# RIB1 – GTP cyclohydrolase-2, Saccharomyces cerevisiae

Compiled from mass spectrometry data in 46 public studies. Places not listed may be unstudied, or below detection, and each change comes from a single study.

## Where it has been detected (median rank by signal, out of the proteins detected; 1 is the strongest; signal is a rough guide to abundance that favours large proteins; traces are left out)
cultured cells: #1500 of 3600 (43 studies, middle half 1300 to 1900)

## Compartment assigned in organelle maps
cytosol: yeast cells

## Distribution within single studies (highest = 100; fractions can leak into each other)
fractions of cultured cells: 50 kDa filter retentate 100, 30 kDa filter retentate 54, 100 kDa filter retentate 48
fractions of cultured cells: cytosol 100, 12,000 g pellet 23, 3,000 g pellet 20, 1,000 g pellet 20, down to 6,000 g pellet 17

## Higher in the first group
tunicamycin (4 h) vs untreated [wild-type Saccharomyces cerevisiae cells grown in SCD medium]: 1.7-fold (n=4)
rpn4 deletion vs wild type, both untreated [wild-type Saccharomyces cerevisiae cells grown in SCD medium]: 1.5-fold (n=4)
tryptophan-lacking vs tryptophan-containing medium, both in hydroxyurea [ymr1∆ inp53∆ mutant Saccharomyces cerevisiae cells]: 2.3-fold (n=3)
37 °C for 60 min vs 25 °C, Hsf1-depleted Msn2/4-deleted cells [Saccharomyces cerevisiae cells]: 2.9-fold (n=3)
UPF3 deletion vs wild type [Saccharomyces cerevisiae cells]: 1.8-fold (n=4)
desiccated and rehydrated soluble fraction vs total lysate [clarified lysate of Saccharomyces cerevisiae BY4742 cells from log-phase culture]: 1.9-fold (n=3)

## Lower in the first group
46 °C for 30 min vs 25 °C [soluble fraction of Saccharomyces cerevisiae cultures]: quantified only in 25 °C (n=3)
10 h vs 0 h in sporulation medium [diploid SK1 budding yeast cells]: 2.1-fold (n=3)
atg13 deletion vs wild type, both under nitrogen starvation [Saccharomyces cerevisiae W303-derived yeast cells]: 2-fold (n=3)
atg13 pho81 double deletion vs wild type, both under nitrogen starvation [Saccharomyces cerevisiae W303-derived yeast cells]: 2.1-fold (n=3)